Title: PC 38:4 (entries 1 to 155 of 311)

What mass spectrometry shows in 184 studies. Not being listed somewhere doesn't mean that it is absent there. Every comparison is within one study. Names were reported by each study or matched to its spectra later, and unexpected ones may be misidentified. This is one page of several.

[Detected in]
- blood plasma (Homo sapiens)  26 studies
- liver (Mus musculus)  15 studies
- blood serum (Homo sapiens)  11 studies
- blood plasma (Mus musculus)  11 studies
- blood serum (Mus musculus)  6 studies
- blood plasma (Rattus norvegicus)  5 studies
- skeletal muscle (Mus musculus)  4 studies
- heart (Mus musculus)  4 studies
- cerebral cortex (Mus musculus)  4 studies
- feces (Homo sapiens)  3 studies
- brain (Mus musculus)  3 studies
- kidney (Mus musculus)  3 studies
- cecal contents (Mus musculus)  3 studies
- retina (Mus musculus)  3 studies
- sciatic nerve (Mus musculus)  3 studies
- blood serum (Rattus norvegicus)  3 studies
- breast cancer cell lines (Homo sapiens)  2 studies
- kidney cancer cell lines (Homo sapiens)  2 studies
- liver cancer cell lines (Homo sapiens)  2 studies
- prostate cancer cell lines (Homo sapiens)  2 studies
- stomach cancer cell lines (Homo sapiens)  2 studies
- thyroid cancer cells (Homo sapiens)  2 studies
- urinary tract cancer cells (Homo sapiens)  2 studies
- HEK293 cells (Homo sapiens)  2 studies
- subcutaneous adipose tissue (Homo sapiens)  2 studies
- urine (Homo sapiens)  2 studies
- white adipose tissue (Homo sapiens)  2 studies
- Huh-7 Lok cells (Homo sapiens)  2 studies
- liver (Homo sapiens)  2 studies
- iPSC-derived microglia (Homo sapiens)  2 studies
- C2C12 cells (Mus musculus)  2 studies
- ear skin (Mus musculus)  2 studies
- feces (Mus musculus)  2 studies
- peritoneal macrophages (Mus musculus)  2 studies
- bone marrow-derived macrophages (Mus musculus)  2 studies
- basal ganglia (Mus musculus)  2 studies
- cerebellum (Mus musculus)  2 studies
- hippocampus (Mus musculus)  2 studies
- hypothalamus (Mus musculus)  2 studies
- medulla (Mus musculus)  2 studies
- midbrain (Mus musculus)  2 studies
- olfactory bulb (Mus musculus)  2 studies
- pons (Mus musculus)  2 studies
- thalamus (Mus musculus)  2 studies
- lung airways (Mus musculus)  2 studies
- lung (Mus musculus)  2 studies
- liver (Rattus norvegicus)  2 studies
- eggs (Aedes albopictus)  1 study
- bulb (Allium sativum)  1 study
- shoot (Arabidopsis thaliana)  1 study
- leaf (Arabidopsis thaliana)  1 study
- root (Arabidopsis thaliana)  1 study
- blood plasma (Bos taurus)  1 study
- uterine flush (Bos taurus)  1 study
- follicular fluid (Bos taurus)  1 study
- blood serum (Bos taurus)  1 study
- duodenum (Canis lupus familiaris)  1 study
- ileum (Canis lupus familiaris)  1 study
- blood plasma (Canis lupus familiaris)  1 study
- skeletal muscle (Danio rerio)  1 study
- larva (Danio rerio)  1 study
- fruit (Fragaria x ananassa)  1 study
- whole body (Haemonchus contortus)  1 study
- autonomic ganglia cancer cell lines (Homo sapiens)  1 study
- biliary tract cancer cell lines (Homo sapiens)  1 study
- bone cancer cell lines (Homo sapiens)  1 study
- central nervous system cancer cell lines (Homo sapiens)  1 study
- endometrium cancer cell lines (Homo sapiens)  1 study
- haematopoietic and lymphoid cancer cell lines (Homo sapiens)  1 study
- large intestine cancer cell lines (Homo sapiens)  1 study
- lung cancer cell lines (Homo sapiens)  1 study
- esophagus cancer cell lines (Homo sapiens)  1 study
- ovary cancer cell lines (Homo sapiens)  1 study
- pancreas cancer cell lines (Homo sapiens)  1 study
- pleura cancer cell lines (Homo sapiens)  1 study
- salivary gland cancer cell lines (Homo sapiens)  1 study
- skin cancer cell lines (Homo sapiens)  1 study
- soft tissue cancer cell lines (Homo sapiens)  1 study
- upper aerodigestive tract cancer cell lines (Homo sapiens)  1 study
- MDA-MB-468 cells (Homo sapiens)  1 study
- visceral adipose tissue (Homo sapiens)  1 study
- SKOV3IP1 cells (Homo sapiens)  1 study
- kidney (Homo sapiens)  1 study
- bronchoalveolar lavage fluid (Homo sapiens)  1 study
- Huh7 cells (Homo sapiens)  1 study
- vitreous humor (Homo sapiens)  1 study
- pancreatic cyst fluid (Homo sapiens)  1 study
- skeletal muscle (Homo sapiens)  1 study
- muscle (Homo sapiens)  1 study
- cerebrospinal fluid (Homo sapiens)  1 study
- AML cell lines (Homo sapiens)  1 study
- B-cell ALL cell lines (Homo sapiens)  1 study
- B-cell lymphoma cell lines (Homo sapiens)  1 study
- CML cell lines (Homo sapiens)  1 study
- Ewing sarcoma cell lines (Homo sapiens)  1 study
- T-cell ALL cell lines (Homo sapiens)  1 study
- T-cell lymphoma cell lines (Homo sapiens)  1 study
- bile duct cancer cell lines (Homo sapiens)  1 study
- chondrosarcoma cell lines (Homo sapiens)  1 study
- colorectal cancer cell lines (Homo sapiens)  1 study
- endometrial cancer cell lines (Homo sapiens)  1 study
- esophageal cancer cell lines (Homo sapiens)  1 study
- giant cell tumor cells (Homo sapiens)  1 study
- glioma cells (Homo sapiens)  1 study
- other leukemia cell lines (Homo sapiens)  1 study
- NSCLC cell lines (Homo sapiens)  1 study
- small cell lung cancer cells (Homo sapiens)  1 study
- Burkitt lymphoma cell lines (Homo sapiens)  1 study
- diffuse large B-cell lymphoma cell lines (Homo sapiens)  1 study
- Hodgkin lymphoma cell lines (Homo sapiens)  1 study
- medulloblastoma cell lines (Homo sapiens)  1 study
- melanoma cell lines (Homo sapiens)  1 study
- mesothelioma cell lines (Homo sapiens)  1 study
- multiple myeloma cells (Homo sapiens)  1 study
- neuroblastoma cell lines (Homo sapiens)  1 study
- osteosarcoma cell lines (Homo sapiens)  1 study
- ovarian cancer cell lines (Homo sapiens)  1 study
- pancreatic cancer cell lines (Homo sapiens)  1 study
- soft tissue sarcoma cells (Homo sapiens)  1 study
- upper aerodigestive cancer cells (Homo sapiens)  1 study
- K562 cells (Homo sapiens)  1 study
- iPSC-derived cardiomyocytes (Homo sapiens)  1 study
- BT-549 cells (Homo sapiens)  1 study
- CD4+ T cells (Homo sapiens)  1 study
- breast milk (Homo sapiens)  1 study
- jejunum lumen (Homo sapiens)  1 study
- melanoma xenograft tumor (Homo sapiens with Mus musculus)  1 study
- esophagus (Homo sapiens)  1 study
- prostate (Homo sapiens)  1 study
- 22Rv1 cells (Homo sapiens)  1 study
- BE(1)N cells (Homo sapiens)  1 study
- BE(2) cells (Homo sapiens)  1 study
- CHLA-122 cells (Homo sapiens)  1 study
- CHLA-136 cells (Homo sapiens)  1 study
- CHLA-15 cells (Homo sapiens)  1 study
- CHLA-20 cells (Homo sapiens)  1 study
- COG-N-144 cells (Homo sapiens)  1 study
- COG-N-145 cells (Homo sapiens)  1 study
- induced pluripotent stem cells (Homo sapiens)  1 study
- pluripotent stem cells (Homo sapiens)  1 study
- definitive endoderm (Homo sapiens)  1 study
- anterior foregut endoderm (Homo sapiens)  1 study
- lung progenitor cells (Homo sapiens)  1 study
- hepatocytes (Homo sapiens)  1 study
- umbilical cord blood plasma (Homo sapiens)  1 study
- cord blood plasma (Homo sapiens)  1 study
- HOG cells (Homo sapiens)  1 study
- brain organoids (Homo sapiens)  1 study
- HepG2 cells (Homo sapiens)  1 study
- prostate cell lines (Homo sapiens)  1 study
- adipose stem cells (Homo sapiens)  1 study
- HEK293T cells (Homo sapiens)  1 study
- superior frontal grey matter (Homo sapiens)  1 study
- superior frontal white matter (Homo sapiens)  1 study
- superior parietal grey matter (Homo sapiens)  1 study